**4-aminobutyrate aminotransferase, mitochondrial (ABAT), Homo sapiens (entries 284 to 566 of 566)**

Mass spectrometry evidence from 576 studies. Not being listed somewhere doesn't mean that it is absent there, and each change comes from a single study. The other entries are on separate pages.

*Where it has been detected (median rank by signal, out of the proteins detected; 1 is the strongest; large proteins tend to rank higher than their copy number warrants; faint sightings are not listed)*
urothelial cells (Homo sapiens with BK polyomavirus)	#4200 of 7500 (1 study)
AGS cells	#3500 of 5300 (3 studies, 3100 to 5000)
urothelial cells	#4200 of 7500 (1 study)
LS174T cells	#3800 of 6000 (1 study)
Jurkat cells	#4300 of 7500 (4 studies, 3500 to 5200)
NCI-H929 cells	#4600 of 8500 (1 study)
intestinal organoid monolayers (Homo sapiens with microbial community)	#4000 of 6300 (1 study)
retinal pigment epithelium	#4200 of 7100 (1 study)
colorectal cancer organoids	#4000 of 6300 (2 studies, 3700 to 4300)
MAST109 cells	#4700 of 8700 (1 study)
naive T cells	#3700 of 5400 (1 study)
A375 cells	#4600 of 8100 (3 studies, 3500 to 5500)
MDA-MB-468 cells	#3800 of 5600 (1 study)
articular chondrocytes	#4400 of 7200 (1 study)
HFFF-TERT fibroblasts (Homo sapiens with Human betaherpesvirus 5)	#4600 of 7800 (1 study)
SUM159PT cells	#3900 of 5600 (1 study)
placenta barrier model	#4400 of 7000 (1 study)
induced pluripotent stem cells	#4700 of 8000 (4 studies, 3900 to 5900)
SK-MEL-28 cells	#5500 of 11000 (1 study)
DLD-1 cells	#4300 of 6600 (5 studies, 2100 to 5500)
MCF10A cells	#4600 of 7300 (3 studies, 2900 to 5700)
OV231 cells	#4600 of 7200 (1 study)
LNCaP AI cells	#4500 of 6700 (1 study)
CD8+ CAR-T cells	#4400 of 6400 (1 study)
HMy2.C1R cells	#4800 of 7700 (1 study)
embryonic stem cells	#4900 of 8000 (2 studies, 3900 to 6000)
HEK293 Flp-In cells	#5100 of 8400 (1 study)
embryoid bodies	#5500 of 9500 (1 study)
synovial membrane	#4800 of 7000 (1 study)
SEM cells	#5200 of 8100 (1 study)
LS1034 cells	#5200 of 7900 (1 study)
RC-K8 cells	#5400 of 7800 (1 study)
iPSC-derived macrophages	#5900 of 9100 (1 study)
head and neck squamous cell carcinoma tumor	#5900 of 9200 (1 study)
foreskin fibroblasts	#6000 of 9000 (1 study)
Mast97 cells	#6000 of 8700 (1 study)
kidney tubular epithelial cells	#6300 of 9200 (1 study)
HCT116 cells	#6200 of 9000 (3 studies, 3100 to 7400)

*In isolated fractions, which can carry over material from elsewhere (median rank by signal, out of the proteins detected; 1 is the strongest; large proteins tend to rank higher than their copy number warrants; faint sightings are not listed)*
liver, low-speed pellet	#50 of 3600 (1 study)
substantia nigra, synaptosomes	#36 of 1100 (1 study)
T47D cells, mitochondria	#100 of 2100 (1 study)
angular gyrus, Sarkosyl-soluble fraction	#150 of 4000 (1 study)
brain white matter, myelin	#160 of 4600 (1 study)
HepG2 cells, mitochondria	#120 of 1700 (1 study)
retina, lysis buffer extract	#200 of 4400 (1 study)
white matter, extracellular vesicles	#180 of 3500 (1 study)
liver, mitochondria	#66 of 480 (1 study)
SH-SY5Y cells, mitochondria	#180 of 3000 (1 study)
Brodmann area 39 cortex, sarkosyl-insoluble fraction	#120 of 1200 (1 study)
liver, S9 fraction	#99 of 850 (1 study)
frontal cortex, aggregate-depleted supernatant	#140 of 1500 (1 study)
middle frontal gyrus, membranes	#150 of 1700 (1 study)
substantia nigra pars compacta, neuromelanin granules	#130 of 1200 (1 study)
cerebral cortex, synaptoneurosomes	#280 of 5400 (1 study)
spinal cord, synaptoneurosomes	#300 of 5500 (1 study)
brain, total lysate	#140 of 1100 (1 study)
hippocampus, lysis buffer extract	#290 of 4300 (1 study)
angular gyrus, sarkosyl-insoluble fraction	#400 of 7500 (1 study)
glomerulus, cellular fraction	#220 of 2300 (1 study)
liver, RIPA-soluble fraction	#220 of 2200 (1 study)
retina, RIPA buffer extract	#400 of 4600 (1 study)
blood serum, depleted of abundant proteins	#210 of 1200 (1 study)
liver, microsomes	#420 of 3800 (1 study)
frontal cortex, extracellular matrix	#200 of 900 (1 study)
primary hepatocytes, culture medium	#200 of 870 (1 study)
substantia nigra, neuromelanin granules	#300 of 1800 (1 study)
kidney tubulointerstitium, cellular fraction	#320 of 2000 (1 study)
hippocampus, RIPA buffer extract	#470 of 4200 (1 study)
cerebral cortex, synaptosomes	#240 of 840 (1 study)
prefrontal cortex, large extracellular vesicles	#300 of 1100 (1 study)
kidney tubulointerstitium, extracellular matrix-enriched fraction	#380 of 1500 (1 study)
cerebral cortex, sarkosyl-insoluble fraction	#420 of 1800 (1 study)
U2OS cells, mitochondria-enriched membranes	#620 of 3900 (1 study)
brain, sarkosyl-insoluble fraction	#580 of 2500 (1 study)
U2OS cells, mitochondrial membranes	#720 of 3600 (1 study)
iPSC-derived astrocytes, culture medium	#690 of 3100 (1 study)
LNCaP cells, extracellular vesicles	#780 of 3800 (1 study)
MCF-7 cells, extracellular vesicles	#620 of 2100 (1 study)
retinal pigment epithelium, mitochondria-enriched fraction	#1000 of 4100 (1 study)
HEK293 cells, mitochondria	#1400 of 5000 (2 studies, 700 to 2000)

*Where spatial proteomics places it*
mitochondrion	U2OS cells, NCI-H1975 cells, Flp-In 293 cells, MRC-5 cells, HFFF2 cells, fibroblasts, liver, HEK293 cells, SGBS adipocytes, iNeurons, iPSC-CMs

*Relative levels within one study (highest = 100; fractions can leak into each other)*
endometrium cancer cell lines 100, breast cancer cell lines 89, urinary tract cancer cells 86, soft tissue cancer cell lines 86, down to kidney cancer cell lines 28
MCF7 cells 100, LCC2 cells 77, HCC1937 cells 44, HCC70 cells 32, down to BT-549 cells 22
MCF7 cells 100, T47D cells 51, BT-20 cells 34, HCC1419 cells 33, down to SUM149PT cells 17
MDA-MB-453 cells 100, HCC1937 cells 72, SUM185PE cells 20, MDA-MB-468 cells 19, down to HCC1599 cells 9
cortical neurons 100, neural progenitor cells 41
hepatocytes 100, Kupffer cells 6, hepatic stellate cells 1, liver sinusoidal endothelial cells 1
embryoid bodies 100, foreskin fibroblasts 53, embryonic stem cells 47
Kasumi-9 cells 100, TALL-104 cells 82, LC4-1 cells 75, MN-60 cells 73, down to RPMI-8402 cells 19
TT cells 100, SU.86.86 cells 24, KYSE-270 cells 18
U2OS cells 100, HEK293T cells 43, HCT116 cells 22, RPE1 cells 6
HepG2 cells 100, Hep3B cells 18, HuH-6 cells 5, SNU-182 cells 3, down to HLE cells 1
MCF7 cells 100, Jurkat cells 5, LPS141 cells 4
HepG2 cells 100, MCF7 cells 23, LNCaP cells 18, RKO cells 1, down to K562 cells 1
HepG2 cells 100, Hep3B cells 18, Huh-6 cells 5, SNU-182 cells 3, down to HLE cells 1
astrocytes 100
astrocytes membranes 100
fractions of neural stem cells: cytosol 100, whole 92, nucleus 23
T47D cells mitochondria 100, MCF-12F cells mitochondria 1, MDA-MB-231 cells mitochondria 1

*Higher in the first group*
adipogenic differentiation (14 days) vs undifferentiated — human bone marrow-derived mesenchymal stromal cells expanded in culture — 3.5-fold (n=5)
triple-negative breast tumor vs matched adjacent non-tumor tissue — surgically resected breast tissue from patients with triple-negative breast cancer — 1.5-fold (n=9)
day 25 vs day 0 of differentiation — human cerebral organoids derived from stem cells — 1.6-fold (n=4)
day 43 vs day 0 of differentiation — human cerebral organoids derived from stem cells — 2.1-fold (n=4)
day 70 vs day 0 of differentiation — human cerebral organoids derived from stem cells — 2.5-fold (n=4)
day 120 vs day 0 of differentiation — human cerebral organoids derived from stem cells — 2.4-fold (n=4)
doxycycline-induced EWSR1-ERG knockdown vs untreated — human CHLA-25 Ewing sarcoma cells with doxycycline-inducible EWSR1-ERG shRNA — 1.7-fold (n=3)
primary colorectal cancer tumour vs normal colon tissue — formalin-fixed paraffin-embedded tissue from colorectal cancer patients — 2.8-fold (n=16)
cortical organoids (IDMA medium) vs undifferentiated iPSCs — 10-week cortical organoids differentiated from human induced pluripotent stem cells vs human induced pluripotent stem cells (UCLiOO017-A-1 line) — quantified only in IDMA organoid (n=3)
cortical organoids (BrainPhys medium) vs undifferentiated iPSCs — 10-week cortical organoids differentiated from human induced pluripotent stem cells vs human induced pluripotent stem cells (UCLiOO017-A-1 line) — quantified only in BrainPhys organoid (n=3)
LIN28B siRNA vs non-targeting control siRNA — human Daoy medulloblastoma cells — 1.7-fold (n=3)
14 days of differentiation (PBS) vs undifferentiated — human neural stem cells differentiated in culture for 14 days vs human neural stem cells in culture — 2.7-fold (n=3)
30 days of differentiation vs undifferentiated stem cells — human neocortex-derived neuroepithelial stem cell cultures — 6.5-fold (n=3)
60 days of differentiation vs undifferentiated stem cells — human neocortex-derived neuroepithelial stem cell cultures — 7.5-fold (n=3)
90 days of differentiation vs undifferentiated stem cells — human neocortex-derived neuroepithelial stem cell cultures — 6.8-fold (n=3)
120 days of differentiation vs undifferentiated stem cells — human neocortex-derived neuroepithelial stem cell cultures — 13-fold (n=2)
embryoid bodies vs iPSCs — embryoid bodies differentiated from human hi12 iPSCs vs human hi12 induced pluripotent stem cells — 1.3-fold (n=3)
embryoid body differentiation vs undifferentiated stem cells — embryoid bodies differentiated from human H9 embryonic stem cells vs human H9 embryonic stem cells — 2-fold (n=3)
embryoid body differentiation vs undifferentiated stem cells — embryoid bodies differentiated from human HS980 embryonic stem cells vs human HS980 embryonic stem cells — 1.4-fold (n=3)
doxycycline-induced EWSR1-FLI1 knockdown vs untreated — human EW-1 Ewing sarcoma cells with doxycycline-inducible EWSR1-FLI1 shRNA — 1.8-fold (n=3)
doxycycline-induced EWSR1-FLI1 knockdown vs untreated — human EW-22 Ewing sarcoma cells with doxycycline-inducible EWSR1-FLI1 shRNA — 1.7-fold (n=3)
doxycycline-induced EWSR1-FLI1 knockdown vs untreated — human EW-7 Ewing sarcoma cells with doxycycline-inducible EWSR1-FLI1 shRNA — 1.6-fold (n=3)
5 µM FRB44 vs untreated — patient-derived GNS166 glioma stem cells cultured as adherent neural stem cell cultures — 2.9-fold (n=4)
5 µM FRB56 vs untreated — patient-derived GNS166 glioma stem cells cultured as adherent neural stem cell cultures — 3.4-fold (n=4)
YRDC knockdown vs control knockdown, both in high threonine medium — human GSC456 glioblastoma stem cells — 1.7-fold (n=4)
TGFB1 (10 ng/mL, 48 h) vs untreated — human HCCLM3 hepatocellular carcinoma cells — 6.4-fold (n=3)
ATPAF1, ATPAF2 and FMC1 triple knockout vs wild type — mitoplasts from human HEK293 cells — 3.3-fold (n=2)
chronic heat stress 39 °C for 4 days vs 37 °C, wild type — human HEK293T cells — 1.9-fold (n=3)
chronic heat stress 39 °C for 4 days vs 37 °C, Hsp90α knockout — human HEK293T cells — 1.8-fold (n=3)
chronic heat stress 39 °C for 4 days vs 37 °C, Hsp90β knockout — human HEK293T cells — 1.9-fold (n=3)
DMAC1 knockout vs wild type — human HEK293T cells — 2.1-fold (n=3)
FOXRED1 knockout vs wild type — human HEK293T cells — 1.5-fold (n=3)
NDUFA8 knockout vs wild type — human HEK293T cells — 1.8-fold (n=3)
day 12 of HC3X differentiation vs day 0 undifferentiated — human induced pluripotent stem cells undergoing hepatogenic differentiation — 81-fold (n=4)
day 20 of HC3X differentiation vs day 0 undifferentiated — human induced pluripotent stem cells undergoing hepatogenic differentiation — 79-fold (n=4)
replicative senescent vs proliferative, both ATP-supplemented — NP-40-insoluble fraction of human IMR90 lung fibroblasts — quantified only in Senescent ATP (n=4)
replicative senescent vs proliferative — NP-40-soluble fraction of human IMR90 lung fibroblasts — 1.8-fold (n=4)
replicative senescent vs proliferative, both ATP-supplemented — NP-40-soluble fraction of human IMR90 lung fibroblasts — 1.9-fold (n=4)
replicative senescent vs proliferative — total lysate of human IMR90 lung fibroblasts — quantified only in Senescent (n=4)
Inflachromene (5 days) vs untreated — proliferative early-passage human IMR90 lung fibroblasts — quantified only in Inflachromene (n=3)
serum starvation (0.01% FBS, 1 day) vs complete medium — proliferative early-passage human IMR90 lung fibroblasts — quantified only in Starvation (n=3)
replicative senescence vs proliferative cells — human IMR90 lung fibroblasts — quantified only in Senescent (n=4)
induced hepatocytes vs iPSCs, both control — induced hepatocytes differentiated from human iPSCs in culture vs human induced pluripotent stem cells — 57-fold (n=5)
Ngn2-induced neurons (18 days) vs hiPSCs — human hiPSC-derived Ngn2-induced neurons vs human hiPSCs — 63-fold (n=2)
day 1 vs day 0 of neuronal differentiation — H9 human embryonic stem cells differentiating into induced neurons by NGN2 induction — 2.3-fold (n=2)
day 2 vs day 0 of neuronal differentiation — H9 human embryonic stem cells differentiating into induced neurons by NGN2 induction — 5.6-fold (n=2)
day 4 vs day 0 of neuronal differentiation — H9 human embryonic stem cells differentiating into induced neurons by NGN2 induction — 6.5-fold (n=2)
day 6 vs day 0 of neuronal differentiation — H9 human embryonic stem cells differentiating into induced neurons by NGN2 induction — 7.7-fold (n=2); this study has 4 more such comparisons
9 days of differentiation vs undifferentiated iPSCs — human iPSC-derived NGN2-induced glial-free excitatory neurons (igNeurons) differentiated from iPSCs — 7.7-fold (n=3)
day 40 neurons vs undifferentiated iPSCs — human iPSC-derived NGN2-induced glial-free excitatory neurons (igNeurons) differentiated from iPSCs — 11-fold (n=3)
day 7 of neuronal induction vs undifferentiated iPSCs — human iPSC-derived cells carrying doxycycline-inducible NGN2, cultured feeder-free — 4.7-fold (n=3)
day 14 of neuronal induction vs undifferentiated iPSCs — human iPSC-derived cells carrying doxycycline-inducible NGN2, cultured feeder-free — 9.8-fold (n=3)
day 60 vs day 5 of maturation, wild type — human iPSC-derived cardiomyocytes — 3.8-fold (n=3)
day 60 vs day 5 of maturation, cTnC D65A mutant — human iPSC-derived cardiomyocytes — 15-fold (n=3)
day 17 of differentiation vs day 0 — human induced pluripotent stem cells differentiated into keratinocytes in culture — 3.6-fold (n=5)
day 3 of neuronal differentiation vs undifferentiated iPSCs — human KOLF2.1J iPSCs differentiated into neurons in culture — 4-fold (n=5)
day 7 of neuronal differentiation vs undifferentiated iPSCs — human KOLF2.1J iPSCs differentiated into neurons in culture — 5.4-fold (n=5)
day 10 of neuronal differentiation vs undifferentiated iPSCs — human KOLF2.1J iPSCs differentiated into neurons in culture — 6.6-fold (n=5)
day 14 of neuronal differentiation vs undifferentiated iPSCs — human KOLF2.1J iPSCs differentiated into neurons in culture — 7.9-fold (n=5); this study has 2 more such comparisons
day 5 vs day 0 of doxycycline-induced NGN3 differentiation — human NGN3-inducible iPSC-derived neurons (NGN3m line) differentiated in culture — quantified only in Day 5 (n=3)
day 5 vs day 3 of doxycycline-induced NGN3 differentiation — human NGN3-inducible iPSC-derived neurons (NGN3m line) differentiated in culture — 3-fold (n=3)
day 11 of differentiation vs day 0 iPSCs — human Ff-I01 iPSCs differentiated into hepatocyte-like cells in 2D culture — 1.9-fold (n=3)
day 13 of differentiation vs day 0 iPSCs — human Ff-I01 iPSCs differentiated into hepatocyte-like cells in 2D culture — 11-fold (n=3)
day 17 of differentiation vs day 0 iPSCs — human Ff-I01 iPSCs differentiated into hepatocyte-like cells in 2D culture — 75-fold (n=2)
day 21 of differentiation vs day 0 iPSCs — human Ff-I01 iPSCs differentiated into hepatocyte-like cells in 2D culture — 61-fold (n=3)
basal-out suspension culture vs Matrigel culture, both in differentiation medium for 6 days — human jejunal enteroids derived from adult stem cells — 2.9-fold (n=4)
apical-out suspension culture vs Matrigel culture, both in differentiation medium for 6 days — human jejunal enteroids derived from adult stem cells — 5.8-fold (n=4)
hepatocellular carcinoma vs intrahepatic cholangiocarcinoma on normal liver — fresh-frozen tumour tissue from patients with liver or bile duct cancers — 22-fold (n=6)
LNCaP prostate cancer cells vs benign RWPE-1 cells, both in MEM — human LNCaP prostate cancer cells vs human RWPE-1 benign prostate epithelial cells — 5.9-fold (n=3)
10 nM R1881 vs ethanol vehicle — human LNCaP cells grown in charcoal-stripped serum medium — 2.3-fold (n=3)
compound T (48 h) vs DMSO — human LNCaP cells — 1.5-fold (n=3)
TGF-β1 (10 days) vs untreated — human MCF10A cells — 1.7-fold (n=2)
human plasma-like medium vs conventional DMEM, both in 2D culture — human MCF-7 breast cancer cells — 1.6-fold (n=4)
doxycycline-induced EWSR1-FLI1 knockdown vs untreated — human MHH-ES-1 Ewing sarcoma cells with doxycycline-inducible EWSR1-FLI1 shRNA — 1.5-fold (n=3)
E14 (1 µM, 18 h) vs DMSO — human MM.1S multiple myeloma cells — 1.7-fold (n=4)
ALKAL2 with lorlatinib vs ALKAL2 alone, 24 h — human NB1 neuroblastoma cells — 1.5-fold (n=2)
neural progenitor cells vs pluripotent stem cells — neural progenitor cells differentiated from human induced pluripotent stem cells vs human induced pluripotent stem cells — 50-fold (n=6)
day 21 neural stem cells vs day 0 iPSCs — 3D neural stem cell spheroids derived from human SBAD2 iPSCs by neural induction vs human SBAD2 induced pluripotent stem cells — quantified only in D21 control (n=5)
DOT1L inhibitor plus EZH2 inhibitor vs DMSO — human OCI-Ly18 diffuse large B cell lymphoma cells — 1.7-fold (n=4)
EZH2 inhibitor vs DMSO — human OCI-Ly8 diffuse large B cell lymphoma cells — 1.8-fold (n=4)
DOT1L inhibitor plus EZH2 inhibitor vs DMSO — human OCI-Ly8 diffuse large B cell lymphoma cells — 1.8-fold (n=4)
doxycycline-induced CDS2 knockout vs DMSO vehicle — human OMM2.5 uveal melanoma cells expressing Cas9 with a doxycycline-inducible CDS2 sgRNA — 1.5-fold (n=3)
MEK inhibitor (72 h) vs DMSO — human high-grade serous ovarian cancer cells — 1.9-fold (n=3)
RMC-7977 (168 h) vs DMSO — human PANC-1 pancreatic cancer cells — quantified only in RASi 168 h (n=3)
sotorasib (3 days) vs DMSO — human pancreatic ductal adenocarcinoma cells — 1.8-fold (n=3)
day 59 duct-like organoids vs day 13 pancreatic progenitors — pancreatic cells differentiated in vitro from human embryonic stem cell line HUES8 — 2.9-fold (n=3)
doxycycline-induced EWSR1-FLI1 knockdown vs untreated — human POE Ewing sarcoma cells with doxycycline-inducible EWSR1-FLI1 shRNA — 3.2-fold (n=3)
ZNF217 knockout vs wild type — human RC-K8 lymphoma cell clones — 2.5-fold (n=4)
day 3 vs day 0 of neuronal induction, 2D culture — human ReNcell neural stem cells differentiated into neurons — 4.5-fold (n=2)
day 8 vs day 0 of neuronal induction, 2D culture — human ReNcell neural stem cells differentiated into neurons — 8-fold (n=2)
day 18 vs day 0 of neuronal induction, 2D culture — human ReNcell neural stem cells differentiated into neurons — 8.8-fold (n=2)
day 3 vs day 0 of neuronal induction, 3D culture — human ReNcell neural stem cells differentiated into neurons — 3.5-fold (n=2); this study has 2 more such comparisons
doxycycline-induced EWSR1-FLI1 knockdown vs untreated — human RH-1 Ewing sarcoma cells with doxycycline-inducible EWSR1-FLI1 shRNA — 1.8-fold (n=3)
HFrEF without right ventricular dysfunction vs non-failing donor hearts — right ventricular myocardium of human hearts — 5.2-fold (n=10)
HFrEF with right ventricular dysfunction vs non-failing donor hearts — right ventricular myocardium of human hearts — 7.2-fold (n=10)
retinoic acid (7 days) vs vehicle — human SH-SY5Y neuroblastoma cells — 3.5-fold (n=3)
FT671 vs DMSO, undifferentiated — human SH-SY5Y neuroblastoma cells — 4.1-fold (n=3)
retinoic acid in 10% FBS for 6 days vs undifferentiated — human SH-SY5Y neuroblastoma cells — 2.2-fold (n=3)
retinoic acid then retinoic acid plus TPA in 10% FBS for 6 days vs undifferentiated — human SH-SY5Y neuroblastoma cells — 1.8-fold (n=3)
differentiation for 10 days vs undifferentiated, wild type — human SH-SY5Y neuroblastoma cells — 2-fold (n=3)
FB23-2 (8 µM, 24 h) vs DMSO — patient-derived SU-DIPGXIII diffuse midline glioma cells — 1.8-fold (n=3)
hypoxia vs normoxia, both at pH 6.4 — human SW1222 colorectal cancer cells — 3.6-fold (n=3)
semantic dementia vs non-demented controls — laser-microdissected grey matter of temporal cortex from human post-mortem brain — 1.5-fold (n=22)
early-onset Alzheimer's disease vs age-matched cognitively unimpaired younger controls — post-mortem middle temporal lobe grey matter from human donors — 1.6-fold (n=11)
Sertoli cell only syndrome vs obstructive azoospermia with normal spermatogenesis — formalin-fixed paraffin-embedded testis biopsies from men with azoospermia — 4.4-fold (n=9)
Nutlin-3a (24 h) vs DMSO, in parental cells — human U2OS osteosarcoma cells — 2.2-fold (n=10)
1 nM R1881 for 28 h vs DMSO — human VCaP prostate cancer cells after 2 days in hormone-deprived medium — 1.9-fold (n=3)
etoposide-resistant WERI-ETOR vs parental WERI-RB1 — human WERI-RB1 retinoblastoma cells — quantified only in WERI-ETOR (n=5)

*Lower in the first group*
EBV infection (2 days) vs uninfected — primary B cells isolated from human peripheral blood and cultured — 1.7-fold (n=3)
EBV infection (4 days) vs uninfected — primary B cells isolated from human peripheral blood and cultured — 3.6-fold (n=3)
EBV infection (7 days) vs uninfected — primary B cells isolated from human peripheral blood and cultured — 4.7-fold (n=3)
EBV infection (14 days) vs uninfected — primary B cells isolated from human peripheral blood and cultured — 7.1-fold (n=3)
EBV infection (28 days) vs uninfected — primary B cells isolated from human peripheral blood and cultured — 4.9-fold (n=3)
3D culture vs 2D culture — human C3A hepatocellular carcinoma cells — 3.2-fold (n=3)
hESC-macrophage engraftment vs no macrophages, day 3 — engineered cardiac microtissues from human embryonic stem cell-derived cardiomyocytes and fibroblasts — 1.7-fold (n=7)
96 h after BCR stimulation vs before stimulation — primary chronic lymphocytic leukemia B cells from peripheral blood of patients, cultured ex vivo — 1.6-fold (n=6)
neoplastic parenchyma vs histologically healthy acinar parenchyma — microdissected parenchymal regions of pancreas from pancreatic ductal adenocarcinoma patients — 6.2-fold (n=9)
BRG1 knockout after 8 months vs early time point — human HCT116 colorectal cancer cells — 1.5-fold (n=2)
KRAS G13D vs wild-type KRAS expression — human HEK293 Flp-In T-REx cells with tetracycline-induced KRAS-APEX2 fusion — 1.5-fold (n=3)
E326K GCase overexpression vs empty vector — human Flp-In T-REx HEK293 cells inducibly expressing V5-FLAG-tagged GCase or empty vector — 1.4-fold (n=2)
ATP5MG-tFT vs ILE-Deg-tFT expression — human HEK293 Flp-In T-REx cells — quantified only in ILE-Deg-tFT (n=4)
MFN2 knockout vs wild type — human HEK293 cells — 1.5-fold (n=5)
COX6B1 knockout vs wild type — human HEK293 cells — quantified only in Wild type (n=3)
hypoxia (1% O2, 1 week) vs normoxia (21% O2) — human HEK293 wild-type cells — 1.7-fold (n=3)
PNPLA3-I148M vs wild-type PNPLA3 — human Hep3B hepatoma cells with endogenous PNPLA3 (HiBiT-tagged) — 1.4-fold (n=8)
PNPLA3-I148M vs wild-type PNPLA3, both treated with oleic acid for 16 h — human Hep3B hepatoma cells with endogenous PNPLA3 (HiBiT-tagged) — 1.4-fold (n=8)
HNF4A SUMO consensus motif mutant (K365R, D367A) vs wild type, at day 9 — hepatic progenitor cells (day 9 of differentiation) derived from human embryonic stem cells — 2-fold (n=4)
HNF4A DNA-binding domain deletion vs wild type, at day 16 — immature hepatocytes (day 16 of differentiation) derived from human embryonic stem cells — quantified only in Day 16 WT (n=4)
PRMT6 knockout vs none, both in JMJD5 knockout cells — human HepG2 cells — 1.7-fold (n=3)
ulcer edge vs paired non-involved tissue — ileal biopsies from patients with Crohn's disease — 1.6-fold (n=8)
iPSC 201B7 vs parental dermal fibroblasts — human induced pluripotent stem cells 201B7 vs human dermal fibroblasts HDF1388 in culture — 2.9-fold (n=3)
day 7 of differentiation vs day 0 iPSCs — human Ff-I01 iPSCs differentiated into hepatocyte-like cells in 2D culture — 1.6-fold (n=3)
chromophobe renal cell carcinoma tumour vs adjacent healthy kidney tissue — adjacent non-tumour kidney tissue from patients with chromophobe renal cell carcinoma — 66-fold (n=10)
polyomavirus BK nephropathy vs stable graft function control — formalin-fixed paraffin-embedded kidney transplant biopsies from patients — 4.3-fold (n=5, technical repeats)
hepatocellular carcinoma tumor vs adjacent non-tumor tissue — liver tissue from patients with hepatocellular carcinoma — 3.9-fold (n=124)
hepatocellular carcinoma tumor vs matched adjacent non-tumor tissue — liver tissue of hepatocellular carcinoma patients — 4.4-fold (n=8)
lymphocyte-rich hepatocellular carcinoma vs adjacent normal tissue — formalin-fixed paraffin-embedded liver tissue from patients with hepatocellular carcinoma — 2.3-fold (n=13)
hepatocellular carcinoma tumor vs adjacent non-tumorous liver — immune cell-depleted cell pellets (tumor, hepatocyte and stromal cells) from liver tissue of patients with hepatocellular carcinoma — 2-fold (n=29)
severe alcohol-related hepatitis vs healthy liver — RIPA-soluble protein fraction of human liver tissue — 3.3-fold (n=11)
large cell carcinoma vs adenocarcinoma — early-stage non-small cell lung cancer tumours — 1.4-fold (n=22)
long-term estrogen-deprived (LTED) vs parental, both serum-starved and unstimulated — human MCF7 breast cancer cells — 3.4-fold (n=3)
tamoxifen-resistant (TAMR) vs parental, both serum-starved and unstimulated — human MCF7 breast cancer cells — 4.3-fold (n=3)
long-term estrogen-deprived (LTED) cells in their own estrogen-free medium vs parental cells in normal medium — human MCF7 breast cancer cells — 3.3-fold (n=3)
tamoxifen-resistant (TAMR) cells with 4-hydroxytamoxifen vs parental cells in normal medium — human MCF7 breast cancer cells — 4.4-fold (n=3)
long-term estrogen deprivation vs parental regular medium — human MCF7 breast cancer cells — 3.5-fold (n=3)
day 120 vs day 40 in hSYN1::dTomato+ neurons — hSYN1::dTomato-positive cells FACS-sorted from telencephalic organoids grown from human H9 dual reporter stem cells — 1.4-fold (n=3)
radioresistant OE33R vs parental radiosensitive OE33P — human OE33 oesophageal adenocarcinoma cells — 3.5-fold (n=4)
acinar cell carcinoma vs normal — formalin-fixed paraffin-embedded pancreas tissue from people — 14-fold (n=9)
pancreatoblastoma vs normal — formalin-fixed paraffin-embedded pancreas tissue from people — 49-fold (n=9)
pancreatic ductal adenocarcinoma vs normal — formalin-fixed paraffin-embedded pancreas tissue from people — 230-fold (n=9)
castration-resistant LNCaP-AI vs hormone-naive LNCaP tumours — orthotopic tumours from human LNCaP prostate cancer cells grown in the prostate of male nude mice — 7.6-fold (n=3)
48 h after enzymatic dissociation vs undissociated monolayer — human induced pluripotent stem cell-derived retinal pigment epithelium monolayers — 1.5-fold (n=3)
rosiglitazone vs DMSO (8 days) — in vitro differentiated human SGBS adipocytes — 2-fold (n=3)
10 µM TBBPS vs DMSO (8 days) — in vitro differentiated human SGBS adipocytes — 2-fold (n=4)
10 µM TCBPS vs DMSO (8 days) — in vitro differentiated human SGBS adipocytes — 2-fold (n=4)
32 °C vs 37 °C in non-silencing control cells — human U-2 OS osteosarcoma cells — 4.7-fold (n=4)
32 °C vs 37 °C in CPSF6 knockdown cells — human U-2 OS osteosarcoma cells — 4.5-fold (n=4)
TBXT-inhibiting DARPin D4 vs control DARPin E3_5, both with IGFBP3 knockout — human UM-Chor1 chordoma cells expressing Cas9 — 2.1-fold (n=3)

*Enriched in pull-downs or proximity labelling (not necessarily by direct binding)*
AFG3L2-His pull-down vs cells without His-tagged bait — anti-His pull-downs from human HEK293T Flp-In T-REx cells after DSP cross-linking and digitonin lysis — 3.2-fold (n=4)

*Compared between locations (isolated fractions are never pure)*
density fraction 4 (endo-lysosomal-enriched EVs) vs fraction 1 (plasma membrane-enriched EVs) — extracellular vesicles isolated by density gradient from postmortem brain tissue of individuals with Alzheimer's disease — 2.1-fold lower (n=8)
density fraction 7 (mitochondria-enriched EVs) vs fraction 4 (endo-lysosomal-enriched EVs) — extracellular vesicles isolated by density gradient from postmortem brain tissue of individuals with Alzheimer's disease — 2.2-fold higher (n=8)
MAIT cells vs non-MAIT CD8+ T cells — FACS-sorted T cell populations from peripheral blood of healthy adult volunteers — quantified only in MAIT cells (n=3)
membrane/organelle fraction vs cytosol, resting cells — Homo sapiens CD4+ T cells — 3.9-fold higher (n=3)
isolated cerebral vessels vs bulk cortical tissue — cortical brain tissue of healthy adult humans — 15-fold lower (n=4)
cortical plate vs ventricular zone — microdissected layers of human developing neocortex — 4-fold lower (n=4, technical repeats)
hepatic stellate cells vs hepatocytes — Homo sapiens — 150-fold lower (n=3)
HepG2 cells vs PH5CH hepatocytes — Homo sapiens — 270-fold higher (n=3)
KURAMOCHI vs OVSAHO cells — Homo sapiens — 2.1-fold higher (n=6)
KURAMOCHI vs NIHOVCAR3 cells — Homo sapiens — quantified only in KURAMOCHI (n=6)
KURAMOCHI vs CAOV3 cells — Homo sapiens — quantified only in KURAMOCHI (n=6)
left atrium vs left ventricle — human heart tissue biopsies from patients undergoing mitral valve surgery — 3.5-fold lower (n=3)
liver sinusoidal endothelial cells vs hepatocytes — Homo sapiens — 10000-fold lower (n=3)
MCF-7 vs HEK293 cells — Homo sapiens — 23-fold higher (n=3)
nucleus vs whole cell input — human neural stem cells — 3.2-fold lower (n=4)
nucleus vs cytosol — human neural stem cells — 3.5-fold lower (n=4)
hSYN1::dTomato+ neurons vs SOX2::EGFP+ progenitors at day 60 — Homo sapiens — 1.4-fold lower (n=3)
hSYN1::dTomato+ neurons vs SOX2::EGFP+ progenitors at day 90 — Homo sapiens — 1.6-fold lower (n=3)
hSYN1::dTomato+ neurons vs SOX2::EGFP+ progenitors at day 120 — Homo sapiens — 2-fold lower (n=3)
ductal organoids vs exocrine tissue — Homo sapiens — 13-fold lower (n=2)
islets vs exocrine tissue, non-pregnant — Homo sapiens — 2.4-fold lower (n=6)
large EVs vs small EVs, both from non-demented controls — Homo sapiens prefrontal cortex — 8.9-fold higher (n=3, technical repeats)
SCC-25 cells vs HSC-6 cells — Homo sapiens — quantified only in HSC-6 (n=3)
fibroblast-like synoviocytes vs mesenchymal stromal cells — Homo sapiens — 3.8-fold higher (n=5)
white matter vs cortex in control brain — laser-microdissected formalin-fixed post-mortem human brain tissue — 2.6-fold lower (n=3)